PI 18:3_18:3

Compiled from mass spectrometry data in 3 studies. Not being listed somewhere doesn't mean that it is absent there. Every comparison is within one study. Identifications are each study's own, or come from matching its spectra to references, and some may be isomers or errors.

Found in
  shoot (Arabidopsis thaliana) | 1 study
  skeletal muscle (Danio rerio) | 1 study
  fruit (Fragaria x ananassa) | 1 study
  leaf (Lactuca sativa) | 1 study
  leaf (Ocimum basilicum) | 1 study